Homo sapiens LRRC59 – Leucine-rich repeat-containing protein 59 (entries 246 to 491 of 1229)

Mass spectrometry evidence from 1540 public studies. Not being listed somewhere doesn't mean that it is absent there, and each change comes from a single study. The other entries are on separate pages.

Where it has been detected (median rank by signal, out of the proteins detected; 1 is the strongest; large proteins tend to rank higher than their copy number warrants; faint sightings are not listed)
* HT-29 cells — #370 of 7100 (6 studies, 200 to 610)
* A549 cells (Homo sapiens with Influenza A virus) — #370 of 7100 (4 studies, 240 to 520)
* hTERT RPE-1 cells — #370 of 7100 (3 studies, 190 to 510)
* myotubes — #220 of 2500 (3 studies, 170 to 410)
* diffuse intrinsic pontine glioma cells — #230 of 2600 (1 study)
* skin fibroblasts — #280 of 3900 (10 studies, middle half 170 to 320)
* Tig120 fibroblasts — #260 of 3500 (1 study)
* UPMD2 cells — #250 of 3200 (1 study)
* podocytes — #230 of 2700 (2 studies, 150 to 320)
* A431 cells — #350 of 6200 (4 studies, 180 to 520)
* prostate cancer organoids — #380 of 7100 (1 study)
* pericytes — #360 of 6500 (1 study)
* bone marrow stromal cells — #240 of 2800 (2 studies, 180 to 290)
* adipose-derived mesenchymal stromal cells — #34 of 57 (1 study)
* limbal epithelial stem cells — #290 of 4100 (1 study)
* CD8+ CAR-T cells — #360 of 6400 (1 study)
* liver microtissues — #160 of 1300 (1 study)
* HD-MB03 cells — #300 of 4300 (2 studies, 290 to 310)
* dermal microvascular endothelial cells — #370 of 6700 (2 studies, 130 to 610)
* U937 cells — #330 of 5400 (6 studies, 150 to 360)
* Panc 10.05 cells — #340 of 5500 (1 study)
* SaOS-2 cells — #340 of 5400 (2 studies, 280 to 400)
* brain microvascular endothelial cells — #320 of 4900 (5 studies, 270 to 430)
* MKN cells — #220 of 2200 (1 study)
* Ishikawa cells — #340 of 5400 (2 studies, 320 to 350)
* A673 cells — #350 of 5900 (2 studies, 320 to 390)
* A549-ACE2 cells — #350 of 5700 (3 studies, 230 to 370)
* KG-1 cells — #360 of 6000 (1 study)
* Huh7 xenograft tumor (Homo sapiens with Mus musculus) — #310 of 4400 (1 study)
* MDA-MB-435 cells — #210 of 2000 (1 study)
* VL-17A cells — #360 of 6100 (1 study)
* MCF7 and T47D cells — #400 of 7400 (1 study)
* mature monocyte-derived dendritic cells — #290 of 3800 (1 study)
* dermal lymphatic endothelial cells — #320 of 4600 (1 study)
* CHLA-266 cells — #240 of 2700 (1 study)
* KM12 cells — #350 of 5500 (2 studies, 170 to 530)
* intrahepatic cholangiocarcinoma cell lines — #240 of 2700 (1 study)
* HFE cells — #190 of 1700 (1 study)
* A549-ACE2 cells (Homo sapiens with Severe acute respiratory syndrome coronavirus 2) — #360 of 5700 (3 studies, 250 to 480)
* RC-K8 cells — #420 of 7800 (1 study)
* DAOY cells — #370 of 5900 (2 studies, 300 to 440)
* NCI-H1975 cells — #350 of 5500 (2 studies, 290 to 420)
* A549 cells (Homo sapiens with Human adenovirus C serotype 5) — #360 of 5600 (1 study)
* THP-1 cells — #320 of 4400 (20 studies, middle half 220 to 480)
* BJ fibroblasts — #240 of 2500 (1 study)
* transplanted colon organoids — #330 of 4700 (1 study)
* HaCaT cells (Homo sapiens with Human alphaherpesvirus 1) — #370 of 5800 (1 study)
* PL45 cells — #240 of 2500 (1 study)
* monocyte-derived mature dendritic cells (Homo sapiens with Human alphaherpesvirus 1) — #300 of 3900 (1 study)
* NB4 cells — #340 of 4900 (2 studies, 300 to 390)
* SET-2 cells — #380 of 5900 (1 study)
* myoblasts — #260 of 2700 (2 studies, 200 to 310)
* iPSC-derived cardiomyocyte differentiation culture — #330 of 4400 (1 study)
* Expi293F cells — #290 of 3400 (1 study)
* teratoma — #290 of 3400 (1 study)
* HGEK-16 gingival keratinocytes (Homo sapiens with Aggregatibacter actinomycetemcomitans) — #290 of 3300 (1 study)
* umbilical vein endothelial cells — #320 of 4100 (6 studies, 140 to 760)
* BEAS-2B cells — #250 of 2500 (3 studies, 75 to 260)
* low-density neutrophils — #290 of 3200 (1 study)
* THP-1 cells (Homo sapiens with Semliki Forest virus) — #350 of 4900 (1 study)
* cardiac microtissue — #290 of 3300 (1 study)
* KM12C cells — #410 of 6800 (1 study)
* U2OS cells — #350 of 4800 (20 studies, middle half 190 to 410)
* iPSC-derived midbrain dopaminergic neurons — #420 of 6800 (2 studies, 350 to 480)
* myoblasts (Homo sapiens with Zika virus) — #290 of 3300 (1 study)
* MRC-5 cells (Homo sapiens with Simian adenovirus Y25 with Severe acute respiratory syndrome coronavirus 2) — #390 of 5900 (1 study)
* Huh1 cells — #390 of 5900 (2 studies, 150 to 630)
* aortic endothelial cells — #400 of 6100 (2 studies, 290 to 510)
* synovial fibroblasts — #240 of 2200 (3 studies, 200 to 300)
* H226 cells — #290 of 3100 (1 study)
* H4 neuroglioma cells — #300 of 3500 (1 study)
* BT40 cells — #350 of 4600 (1 study)
* tumor-associated macrophages — #350 of 4700 (2 studies, 330 to 370)
* skin organoid epidermis — #430 of 7100 (1 study)
* MD55A3 cells — #450 of 7700 (1 study)
* chorionic villus — #130 of 680 (1 study)
* 22Rv1 cells — #370 of 5100 (9 studies, middle half 240 to 430)
* coronary artery endothelial cells — #320 of 3900 (4 studies, 72 to 690)
* pancreatic tumor epithelium — #290 of 3200 (1 study)
* germinal vesicle oocytes — #410 of 6000 (1 study)
* KM12L4a cells — #390 of 5600 (1 study)
* ME-1 cells — #400 of 5800 (1 study)
* MDA-MB-231 cells — #340 of 4100 (40 studies, middle half 250 to 500)
* colon goblet cells — #430 of 6800 (1 study)
* 1411H cells — #240 of 2100 (1 study)
* 3D bone model — #310 of 3300 (1 study)
* MOLM-13 cells — #370 of 4800 (4 studies, 190 to 450)
* ARPE-19 cells — #430 of 6600 (2 studies, 270 to 590)
* NCI-H1650 cells — #310 of 3300 (1 study)
* maternal-fetal contact region — #190 of 1200 (1 study)
* H1944 cells — #280 of 2700 (1 study)
* THP-1 cells (Homo sapiens with Mycobacterium marinum) — #300 of 3100 (1 study)
* kidney tubular epithelial cells — #520 of 9200 (1 study)
* T-ALL cells — #370 of 4800 (2 studies, 260 to 480)
* Ramos cells — #370 of 4500 (5 studies, 170 to 680)
* SiHa cells (Homo sapiens with Human papillomavirus type 16) — #340 of 3900 (1 study)
* OE33 cells — #370 of 4600 (2 studies, 330 to 410)
* SW620 cells — #390 of 5000 (6 studies, 330 to 890)
* BPH1 cells — #220 of 1600 (1 study)
* NCH82 cells — #280 of 2600 (1 study)
* ERα-CALUX cells — #380 of 4700 (1 study)
* MCF10A cells — #320 of 3400 (11 studies, middle half 270 to 430)
* iPSC-derived macrophages — #370 of 4500 (4 studies, 220 to 720)
* SK-N-SH cells (Homo sapiens with West Nile virus) — #310 of 3200 (1 study)
* enteroids — #440 of 6300 (1 study)
* bladder cancer cell lines — #390 of 4900 (1 study)
* glioblastoma cells — #390 of 5000 (6 studies, 100 to 1600)
* cytotrophoblast progenitor cells — #300 of 2900 (1 study)
* induced pluripotent stem cells — #470 of 7000 (20 studies, middle half 390 to 780)
* SCC13 cells — #370 of 4400 (1 study)
* H1688 cells — #260 of 2200 (1 study)
* ECRF24 cells — #320 of 3300 (1 study)
* WPMY-1 cells — #310 of 3100 (1 study)
* chorionic villi — #190 of 1100 (2 studies, 140 to 240)
* coronary artery smooth muscle cells — #340 of 3600 (2 studies, 300 to 380)
* SK-BR-3 cells — #420 of 5600 (3 studies, 420 to 670)
* HMy2.C1R cells — #500 of 7700 (1 study)
* N/TERT keratinocytes — #390 of 4700 (1 study)
* JJN-3 cells — #530 of 8400 (1 study)
* SK-N-SH cells — #330 of 3300 (1 study)
* HAP1 cells — #480 of 7000 (12 studies, middle half 310 to 650)
* RCC4 cells — #460 of 6300 (1 study)
* HFFF-TERT fibroblasts (Homo sapiens with Vaccinia virus) — #480 of 6900 (2 studies, 260 to 700)
* myospheres — #290 of 2500 (1 study)
* foreskin fibroblasts — #320 of 3000 (3 studies, 140 to 500)
* endometrial organoids — #190 of 1100 (1 study)
* Jurkat cells — #450 of 5900 (18 studies, middle half 280 to 510)
* MRC-5 cells — #350 of 3500 (3 studies, 150 to 440)
* testicular peritubular cells — #300 of 2600 (2 studies, 250 to 340)
* patient-derived glioblastoma cells — #380 of 4100 (1 study)
* UPMM3 cells — #340 of 3200 (1 study)
* AGS cells — #430 of 5300 (3 studies, 340 to 510)
* patient-derived tumoroids — #480 of 6600 (1 study)
* liver sinusoidal endothelial cells — #490 of 6800 (1 study)
* HK-2 cells (Homo sapiens with Severe acute respiratory syndrome coronavirus 2) — #390 of 4300 (1 study)
* ACHN cells — #350 of 3400 (1 study)
* bone marrow mesenchymal stem cells — #380 of 4000 (3 studies, 210 to 540)
* liver metastasis — #500 of 7000 (1 study)
* SGBS preadipocytes — #310 of 2600 (1 study)
* SK-N-SH cells (Homo sapiens with Japanese encephalitis virus) — #340 of 3200 (1 study)
* HFFF2 cells — #490 of 6700 (1 study)
* iPSC-derived midbrain progenitor cells — #490 of 6700 (1 study)
* BT-20 cells — #470 of 6000 (2 studies, 430 to 510)
* jejunal enterocytes — #480 of 6200 (1 study)
* neuroblastoma cells — #290 of 2300 (2 studies, 260 to 320)
* HL-60 cells — #410 of 4600 (6 studies, 150 to 580)
* IMR-90 cells — #530 of 7500 (1 study)
* HFFF-TERT fibroblasts — #510 of 6900 (2 studies, 260 to 760)
* RPE1 cells — #340 of 3000 (5 studies, 230 to 450)
* Huh7 cells (Homo sapiens with Dengue virus) — #260 of 1800 (1 study)
* 786-O cells — #250 of 1600 (3 studies, 100 to 300)
* EOL-1 cells — #480 of 5900 (1 study)
* RS4;11 cells — #470 of 5800 (1 study)
* NCI-H929 cells — #570 of 8500 (1 study)
* articular chondrocytes — #390 of 4000 (2 studies, 360 to 430)
* 2102Ep cells — #350 of 3200 (1 study)
* DLD-1 cells — #390 of 3800 (9 studies, middle half 280 to 430)
* embryo — #220 of 1200 (1 study)
* adipose-derived stem cells — #350 of 3100 (1 study)
* SUIT-2.028 cells — #260 of 1700 (1 study)
* exocrine pancreas parenchyma — #310 of 2500 (1 study)
* skeletal muscle myotubes — #370 of 3400 (2 studies, 280 to 460)
* endometrial stromal cells — #220 of 1300 (1 study)
* SD-1 cells — #480 of 5700 (1 study)
* iPSC-derived cardiac cells — #520 of 6800 (1 study)
* intermediate monocytes — #410 of 4100 (1 study)
* TT cells — #570 of 8100 (1 study)
* LNCaP cells — #450 of 5000 (8 studies, middle half 230 to 580)
* ACH-3P cells — #330 of 2600 (1 study)
* monocyte-derived mature dendritic cells — #400 of 3900 (1 study)
* SU-DIPGXIII cells — #330 of 2600 (1 study)
* iPSC-derived astrocytes (Homo sapiens with JC polyomavirus) — #560 of 7600 (1 study)
* WaGa cells (Homo sapiens with Merkel cell polyomavirus) — #420 of 4200 (1 study)
* fibroblasts (Homo sapiens with Human betaherpesvirus 5) — #540 of 6900 (1 study)
* ovarian tumor — #560 of 7300 (3 studies, 500 to 580)
* astrocytes — #410 of 4000 (3 studies, 220 to 760)
* MEL202 R625G-DEG cells — #580 of 7900 (1 study)
* blastocyst — #500 of 5800 (1 study)
* iPSC-derived neural cells — #600 of 8300 (1 study)
* neural progenitor cells — #530 of 6500 (4 studies, 170 to 650)
* osteoblasts — #550 of 7100 (1 study)
* HPB-ALL cells — #380 of 3200 (1 study)
* double-positive cells — #500 of 5800 (1 study)
* iPSC-derived cardiomyocytes — #450 of 4600 (8 studies, middle half 330 to 500)
* WI-38 cells — #330 of 2500 (1 study)
* WM-266-4 cells — #330 of 2500 (1 study)
* neurons — #510 of 5800 (1 study)
* UMRC-2 cells — #330 of 2400 (1 study)
* HK-2 cells — #460 of 4600 (2 studies, 340 to 580)
* SK-OV-3 cells — #390 of 3400 (6 studies, 76 to 600)
* NB1 cells — #620 of 8300 (2 studies, 210 to 1000)
* head and neck squamous cell carcinoma tumor — #650 of 9200 (1 study)
* Caki-1 cells — #320 of 2200 (3 studies, 280 to 330)
* dentate gyrus — #470 of 4900 (1 study)
* peripheral blood leukocytes — #430 of 4100 (1 study)
* OKF6/TERT1 cells — #440 of 4100 (1 study)
* iPSC-derived neurons — #560 of 6800 (6 studies, 240 to 980)
* LP-1 cells — #620 of 8100 (1 study)
* SUP-T1 cells — #350 of 2700 (2 studies, 320 to 390)
* LGG275 astrocytoma cells — #500 of 5300 (1 study)
* peripheral blood leukemia cells — #520 of 5600 (3 studies, 410 to 530)
* CCRF-CEM cells — #420 of 3600 (1 study)
* OCI-AML3 cells — #460 of 4300 (3 studies, 410 to 610)
* cancer cell lines — #580 of 6900 (2 studies, 240 to 910)
* pancreatic islets — #480 of 4700 (3 studies, 230 to 540)
* liver spheroids — #420 of 3700 (2 studies, 360 to 500)
* Ewing sarcoma xenograft tumors (Homo sapiens with Mus musculus) — #520 of 5600 (1 study)
* oral squamous cell carcinoma — #470 of 4600 (1 study)
* Flp-In 293 cells — #620 of 7700 (1 study)
* leukemic stem/progenitor cells — #620 of 7800 (1 study)
* differentiated neurons — #400 of 3200 (1 study)
* trophoblast stem cells — #510 of 5200 (2 studies, 350 to 670)
* PNT1A cells — #520 of 5300 (1 study)
* ovarian carcinoma — #470 of 4400 (1 study)
* LS174T cells — #490 of 4700 (2 studies, 450 to 520)
* ChiPS4 cells — #440 of 3900 (1 study)
* THP-1 macrophages — #450 of 4000 (10 studies, middle half 400 to 580)
* lung adenocarcinoma cells — #600 of 7100 (2 studies, 240 to 970)
* SCaBER cells — #520 of 5400 (1 study)
* KG-1a cells — #550 of 6000 (1 study)
* bone marrow-derived mesenchymal stromal cells — #180 of 650 (1 study)
* A549-hACE2 cells — #590 of 6700 (1 study)
* D283 Med cells — #700 of 9600 (1 study)
* differentiated neural progenitor cells — #550 of 5900 (1 study)
* rectal cancer — #460 of 4000 (1 study)
* colorectal tumor — #460 of 4000 (5 studies, 160 to 810)
* pancreatic stellate cells — #470 of 4200 (1 study)
* Hep3B2.1-7 cells — #590 of 6600 (1 study)
* induced neurons — #560 of 5900 (5 studies, 280 to 1100)
* CFPAC-1 cells — #340 of 2200 (2 studies, 270 to 420)
* Huh7 cells (Homo sapiens with Poliovirus) — #310 of 1800 (1 study)
* HCC827 cells — #490 of 4500 (2 studies, 390 to 590)
* embryonic stem cells — #620 of 7100 (6 studies, 400 to 4300)
* Ewing sarcoma cells — #630 of 7300 (1 study)
* AML cells — #560 of 5800 (4 studies, 400 to 940)
* NT2-D1 cells — #510 of 4800 (1 study)
* THP-1 macrophages (Homo sapiens with Vaccinia virus) — #630 of 7200 (1 study)
* colon cancer cells — #580 of 6100 (1 study)
* MDA-MB-468 cells — #560 of 5600 (5 studies, 360 to 760)
* Caki-2 cells — #340 of 2100 (2 studies, 310 to 370)
* keratinocytes — #480 of 4100 (6 studies, 260 to 830)
* A549-hACE2 cells (Homo sapiens with Severe acute respiratory syndrome coronavirus 2) — #610 of 6700 (1 study)
* cartilage chondrocytes — #420 of 3100 (1 study)
* MOLT-4 cells — #560 of 5600 (2 studies, 550 to 570)
* HGEK-16 gingival keratinocytes (Homo sapiens with Aggregatibacter aphrophilus) — #430 of 3300 (1 study)
* Patu-T cells — #400 of 2800 (1 study)